Danio rerio hk1 hexokinase

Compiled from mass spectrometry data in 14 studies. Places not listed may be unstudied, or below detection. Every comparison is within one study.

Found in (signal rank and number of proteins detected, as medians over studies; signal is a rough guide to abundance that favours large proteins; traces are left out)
* atrium — rank 40 of 5300 (1 study)
* ventricle — rank 43 of 5000 (1 study)
* heart ventricle — rank 62 of 440 (1 study)
* heart — rank 100 of 1200 (1 study)
* heart atrium — rank 120 of 830 (1 study)
* tectum and habenula — rank 120 of 720 (1 study)
* telencephalon — rank 120 of 700 (1 study)
* medulla oblongata — rank 120 of 580 (1 study)
* larva — rank 420 of 3700 (2 studies, 380 to 460)
* PAC2 cells — rank 750 of 6400 (1 study)
* eye — rank 520 of 2700 (1 study)
* sperm — rank 960 of 4700 (1 study)
* embryo — rank 1000 of 1500 (1 study)
* larval trunk — rank 2000 of 5700 (1 study)
* liver — rank 3200 of 5200 (1 study)

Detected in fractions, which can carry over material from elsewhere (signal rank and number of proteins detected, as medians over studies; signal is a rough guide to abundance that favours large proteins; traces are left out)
* retina photoreceptors, outer segments — rank 64 of 1000 (1 study)
* heart ventricle, half-decellularized extracellular matrix — rank 53 of 370 (1 study)
* skeletal muscle, mitochondria — rank 110 of 1100 (1 study)
* heart ventricle, decellularized extracellular matrix — rank 64 of 360 (1 study)

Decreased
* day 28 (late stationary phase) vs day 4 (early exponential phase), in zebrafish PAC2 embryonic cell line cultured cells: 1.6× (n=3)